WD repeat-containing protein 44 (WDR44) in Gallus gallus

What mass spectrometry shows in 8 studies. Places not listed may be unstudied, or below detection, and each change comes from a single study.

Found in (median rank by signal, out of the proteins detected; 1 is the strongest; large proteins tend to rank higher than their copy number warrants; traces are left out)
  bursa of Fabricius (Gallus gallus with Reticuloendotheliosis virus): rank 900 of 5600 (1 study)
  embryonic fibroblasts: rank 710 of 2300 (1 study)
  DT40 cells: rank 1200 of 6100 (1 study)
  brain: rank 1600 of 6300 (1 study)
  midbrain: rank 2300 of 5800 (1 study)
  liver: rank 3200 of 5300 (1 study)
  chondrogenic micromass culture: rank 3600 of 5900 (1 study)

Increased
  day 15 vs day 1 of chondrogenic culture — chondrogenic micromass cultures from chicken embryonic limb bud chondroprogenitor cells — 1.6-fold (n=3)
  day 6 vs day 1 of chondrogenic culture — chondrogenic micromass cultures from chicken embryonic limb bud chondroprogenitor cells — 1.6-fold (n=3)

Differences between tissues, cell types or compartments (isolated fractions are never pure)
  migrasomes (collagen) vs cell body — Gallus gallus embryo cells — 1.4-fold lower (n=3)
  migrasomes (trypsin) vs cell body — Gallus gallus embryo cells — 1.6-fold lower (n=2)